# Proteins in the culture medium of differentiated human HepaRG cells after 24 h in 1% DMSO

HepaRG is a human liver cell line that can be differentiated into hepatocyte-like cells, which secrete many plasma proteins. Here the cells were given fresh medium containing 1% DMSO, the solvent used for the pesticide tebufenpyrad. The medium was collected 24 h later, and its proteins were precipitated, digested and identified by LC-MS/MS.

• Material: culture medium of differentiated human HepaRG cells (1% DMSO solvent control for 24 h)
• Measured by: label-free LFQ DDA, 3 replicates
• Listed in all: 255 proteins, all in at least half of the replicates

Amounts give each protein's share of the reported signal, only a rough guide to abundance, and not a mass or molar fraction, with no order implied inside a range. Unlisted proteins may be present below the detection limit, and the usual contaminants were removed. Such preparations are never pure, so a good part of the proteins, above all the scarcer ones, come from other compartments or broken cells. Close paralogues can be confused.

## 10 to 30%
Gene name	Protein
ORM1	Alpha-1-acid glycoprotein 1

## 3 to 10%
Symbol	Description
CLU	Clusterin
CST3	Cystatin-C

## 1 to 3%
Gene	Name
AGT	Angiotensinogen
APOE	Apolipoprotein E
B2M	Beta-2-microglobulin
C3	Complement C3
FN1	Fibronectin
PSMA1	Proteasome subunit alpha type-1
SAA1	Serum amyloid A-1 protein
SERPINA3	Alpha-1-antichymotrypsin
TIMP1	Metalloproteinase inhibitor 1

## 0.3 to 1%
Gene	Protein name
ACTA1/ACTC1/ACTA2/…	Actin, alpha skeletal muscle
ACTB	Actin, cytoplasmic 1
ADH1B	All-trans-retinol dehydrogenase [NAD(+)] ADH1B
AKR1C1	Aldo-keto reductase family 1 member C1
C1R	Complement C1r subcomponent
C1S	Complement C1s subcomponent
C4A	Complement C4-A
CFB	Complement factor B
CFH	Complement factor H
CFI	Complement factor I
CHI3L1	Chitinase-3-like protein 1
CPB2	Carboxypeptidase B2
GSTA1	Glutathione S-transferase A1
IGFBP2	Insulin-like growth factor-binding protein 2
IGFBP4	Insulin-like growth factor-binding protein 4
LGALS3BP	Galectin-3-binding protein
ORM2	Alpha-1-acid glycoprotein 2
PPIA	Peptidyl-prolyl cis-trans isomerase A
RARRES2	Retinoic acid receptor responder protein 2
SERPING1	Plasma protease C1 inhibitor
SLPI	Antileukoproteinase

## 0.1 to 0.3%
Gene name	Protein
AGRN	Agrin
AKR1B10	Aldo-keto reductase family 1 member B10
AKR1C2	Aldo-keto reductase family 1 member C2
AKR1C3	Aldo-keto reductase family 1 member C3
ALDH1A1	Aldehyde dehydrogenase 1A1
ALDOB	Fructose-bisphosphate aldolase B
AZGP1	Zinc-alpha-2-glycoprotein
C4B	Complement C4-B
CES1	Liver carboxylesterase 1
CP	Ceruloplasmin
CPN2	Carboxypeptidase N subunit 2
CTSD	Cathepsin D
EEF1A1/EEF1A1P5/EEF1A2	Elongation factor 1-alpha 1
EFEMP1	EGF-containing fibulin-like extracellular matrix protein 1
ENO1	Alpha-enolase
FABP1	Fatty acid-binding protein, liver
FGL1	Fibrinogen-like protein 1
FSTL1	Follistatin-related protein 1
GPC1	Glypican-1
H2AC18/H2AC11/H2AC14/…	Histone H2A type 2-A
H2BC13/H2BC9/H2BC15/…	Histone H2B type 1-L
LBP	Lipopolysaccharide-binding protein
LDHA	L-lactate dehydrogenase A chain
LRG1	Leucine-rich alpha-2-glycoprotein
NUCB1	Nucleobindin-1
PEBP1	Phosphatidylethanolamine-binding protein 1
PRDX1	Peroxiredoxin-1
PRDX6	Peroxiredoxin-6
PROS1	Vitamin K-dependent protein S
PTGR1	Prostaglandin reductase 1
SAA4	Serum amyloid A-4 protein
SERPINA4	Kallistatin
SERPINA5	Plasma serine protease inhibitor
SERPINE1	Plasminogen activator inhibitor 1
TIMP2	Metalloproteinase inhibitor 2
TXN	Thioredoxin

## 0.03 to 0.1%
Symbol	Protein name
ABHD14B	Putative protein-lysine deacylase ABHD14B
ACY1	Aminoacylase-1
ADH4	All-trans-retinol dehydrogenase [NAD(+)] ADH4
AKR1A1	Aldo-keto reductase family 1 member A1
AKR1D1	Aldo-keto reductase family 1 member D1
ALDOA	Fructose-bisphosphate aldolase A
ANG	Angiogenin
ANGPTL3	Angiopoietin-related protein 3
ANXA2/ANXA2P2	Annexin A2
AOC3/AOC2	Amine oxidase [copper-containing] 3
ASS1	Argininosuccinate synthase
ATP5F1B	ATP synthase F(1) complex subunit beta, mitochondrial
B4GALT1	Beta-1,4-galactosyltransferase 1
BHMT	Betaine--homocysteine S-methyltransferase 1
BMP1	Bone morphogenetic protein 1
CAT	Catalase
CD59	CD59 glycoprotein
CFHR1	Complement factor H-related protein 1
CFL1	Cofilin-1
CTSB	Cathepsin B
CXCL13	C-X-C motif chemokine 13
CYB5A	Cytochrome b5
DAG1	Dystroglycan 1
DCXR	L-xylulose reductase
DDT/DDTL	D-dopachrome decarboxylase
F12	Coagulation factor XII
F13B	Coagulation factor XIII B chain
FASN	Fatty acid synthase
GAPDH	Glyceraldehyde-3-phosphate dehydrogenase
GDF15	Growth/differentiation factor 15
GPI	Glucose-6-phosphate isomerase
GSTO1	Glutathione S-transferase omega-1
H4C1	Histone H4
HABP2	Factor VII-activating protease
HNRNPA2B1	Heterogeneous nuclear ribonucleoproteins A2/B1
HPD	4-hydroxyphenylpyruvate dioxygenase
HSP90AB1	Heat shock protein HSP 90-beta
HSPA5	Endoplasmic reticulum chaperone BiP
HSPA8	Heat shock cognate 71 kDa protein
HSPB1	Heat shock protein beta-1
HTRA1	Serine protease HTRA1
IDH1	Isocitrate dehydrogenase [NADP] cytoplasmic
IL1RL1	Interleukin-1 receptor-like 1
MAN1A1	Mannosyl-oligosaccharide 1,2-alpha-mannosidase IA
MAT1A	S-adenosylmethionine synthase isoform type-1
MDH2	Malate dehydrogenase, mitochondrial
MFGE8	Lactadherin
MIF	Macrophage migration inhibitory factor
MMP3	Stromelysin-1
MSN	Moesin
NME2/NME1/NME2P1	Nucleoside diphosphate kinase B
PARK7	Parkinson disease protein 7
PFN1	Profilin-1
PGAM1	Phosphoglycerate mutase 1
PGK1	Phosphoglycerate kinase 1
PKM	Pyruvate kinase PKM
PRDX2	Peroxiredoxin-2
PROCR	Endothelial protein C receptor
SDF4	45 kDa calcium-binding protein
SELENBP1	Methanethiol oxidase
SMOC1	SPARC-related modular calcium-binding protein 1
TFPI	Tissue factor pathway inhibitor
TKFC	Triokinase/FMN cyclase
TKT	Transketolase
TPI1	Triosephosphate isomerase
TSKU	Tsukushi
TUBA1B	Tubulin alpha-1B chain
TUBB4B/TUBB4A	Tubulin beta-4B chain
YWHAE	14-3-3 protein epsilon

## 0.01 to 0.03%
Gene	Protein name
ACSM2A	Acyl-coenzyme A synthetase ACSM2A, mitochondrial
ACTN4	Alpha-actinin-4
AIFM1	Apoptosis-inducing factor 1, mitochondrial
AK2	Adenylate kinase 2, mitochondrial
ALDH1L1	Cytosolic 10-formyltetrahydrofolate dehydrogenase
ALDH3A1	Aldehyde dehydrogenase, dimeric NADP-preferring
ANXA5	Annexin A5
AOX1	Aldehyde oxidase
APP	Amyloid-beta precursor protein
ARF3/ARF1/ARF4/…	ADP-ribosylation factor 3
ARHGDIA	Rho GDP-dissociation inhibitor 1
ASL	Argininosuccinate lyase
BLVRB	Flavin reductase (NADPH)
CBR1	Carbonyl reductase [NADPH] 1
CNDP2	Cytosolic non-specific dipeptidase
COL18A1	Collagen alpha-1(XVIII) chain
COL6A1	Collagen alpha-1(VI) chain
CTSZ	Cathepsin Z
DBI	Acyl-CoA-binding protein
DPYSL2	Dihydropyrimidinase-related protein 2
EEF2	Elongation factor 2
FAH	Fumarylacetoacetase
FDPS	Farnesyl pyrophosphate synthase
FLNB/FLNC	Filamin-B
GATM	Glycine amidinotransferase, mitochondrial
GBE1	1,4-alpha-glucan-branching enzyme
GLO1	Lactoylglutathione lyase
GLRX	Glutaredoxin-1
GOT1	Aspartate aminotransferase, cytoplasmic
HADH	Hydroxyacyl-coenzyme A dehydrogenase, mitochondrial
HGD	Homogentisate 1,2-dioxygenase
HNRNPA1/HNRNPA1L2	Heterogeneous nuclear ribonucleoprotein A1
HNRNPK	Heterogeneous nuclear ribonucleoprotein K
HSP90AA1	Heat shock protein HSP 90-alpha
HSPA1A/HSPA1B	Heat shock 70 kDa protein 1A
HSPD1	60 kDa heat shock protein, mitochondrial
HSPE1	10 kDa heat shock protein, mitochondrial
LMNA	Prelamin-A/C
MDH1	Malate dehydrogenase, cytoplasmic
NAMPT	Nicotinamide phosphoribosyltransferase
PDIA3	Protein disulfide-isomerase A3
PGM1	Phosphoglucomutase-1
PPA1	Inorganic pyrophosphatase
PPIB	Peptidyl-prolyl cis-trans isomerase B
PRDX3	Thioredoxin-dependent peroxide reductase, mitochondrial
PRDX5	Peroxiredoxin-5, mitochondrial
PSMA6	Proteasome subunit alpha type-6
RPL10A	Large ribosomal subunit protein uL1
RPLP2	Large ribosomal subunit protein P2
RPSA	Small ribosomal subunit protein uS2
S100A10	Protein S100-A10
SERPINB1	Leukocyte elastase inhibitor
SHMT1	Serine hydroxymethyltransferase, cytosolic
SORD	Sorbitol dehydrogenase
SULF2	Extracellular sulfatase Sulf-2
SULT1A1/SULT1A2	Sulfotransferase 1A1
SULT2A1	Sulfotransferase 2A1
TALDO1	Transaldolase
TNC	Tenascin
TUBB	Tubulin beta chain
TXNDC17	Thioredoxin domain-containing protein 17
UBA1	Ubiquitin-like modifier-activating enzyme 1
UGP2	UTP--glucose-1-phosphate uridylyltransferase
VCP	Transitional endoplasmic reticulum ATPase
YWHAZ	14-3-3 protein zeta/delta

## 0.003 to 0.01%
Symbol	Name
ACAA2	3-ketoacyl-CoA thiolase, mitochondrial
ACLY	ATP-citrate synthase
ACO2	Aconitate hydratase, mitochondrial
ACSL1	Long-chain-fatty-acid--CoA ligase 1
AHCY	Adenosylhomocysteinase
AKR7A3	Aldo-keto reductase family 7 member A3
ALCAM	CD166 antigen
ALDH2	Aldehyde dehydrogenase, mitochondrial
ALDH9A1	4-trimethylaminobutyraldehyde dehydrogenase
C11orf54	Ester hydrolase C11orf54
CALR	Calreticulin
CMBL	Carboxymethylenebutenolidase homolog
DSTN	Destrin
ECHS1	Enoyl-CoA hydratase, mitochondrial
EEF1G	Elongation factor 1-gamma
EIF4A1/EIF4A2	Eukaryotic initiation factor 4A-I
EPHX1	Epoxide hydrolase 1
FH	Fumarate hydratase, mitochondrial
FKBP1A	Peptidyl-prolyl cis-trans isomerase FKBP1A
G6PD	Glucose-6-phosphate 1-dehydrogenase
GANAB	Neutral alpha-glucosidase AB
GDI2	Rab GDP dissociation inhibitor beta
GLUD1/GLUD2	Glutamate dehydrogenase 1, mitochondrial
GLUL	Glutamine synthetase
GPT	Alanine aminotransferase 1
HINT1	Adenosine 5'-monophosphoramidase HINT1
HLA-C	HLA class I histocompatibility antigen, C alpha chain
HNRNPD	Heterogeneous nuclear ribonucleoprotein D0
HSP90B1	Endoplasmin
IDI1	Isopentenyl-diphosphate Delta-isomerase 1
IGFBP1	Insulin-like growth factor-binding protein 1
MTPN	Myotrophin
NCL	Nucleolin
NHERF1	Na(+)/H(+) exchange regulatory cofactor NHE-RF1
NNMT	Nicotinamide N-methyltransferase
P4HB	Protein disulfide-isomerase
PCK2	Phosphoenolpyruvate carboxykinase [GTP], mitochondrial
PGD	6-phosphogluconate dehydrogenase, decarboxylating
PLEC	Plectin
PSMA2	Proteasome subunit alpha type-2
PSMA3	Proteasome subunit alpha type-3
PSMA7	Proteasome subunit alpha type-7
PTPRK	Receptor-type tyrosine-protein phosphatase kappa
RPL12	Large ribosomal subunit protein uL11
RPS12	Small ribosomal subunit protein eS12
TST	Thiosulfate sulfurtransferase
TXNRD1	Thioredoxin reductase 1, cytoplasmic
UGDH	UDP-glucose 6-dehydrogenase
VCL	Vinculin
WDR1	WD repeat-containing protein 1
YWHAB	14-3-3 protein beta/alpha
YWHAG	14-3-3 protein gamma

Apart from insulin, which is added to the culture medium, most of the abundant proteins are ones the liver normally secretes into blood: alpha-1-acid glycoprotein, clusterin, complement C3, serum amyloid A, alpha-1-antichymotrypsin, apolipoprotein E and angiotensinogen. Some intracellular proteins, such as beta-actin and alpha-enolase, are also present at lower levels, probably released by cell turnover.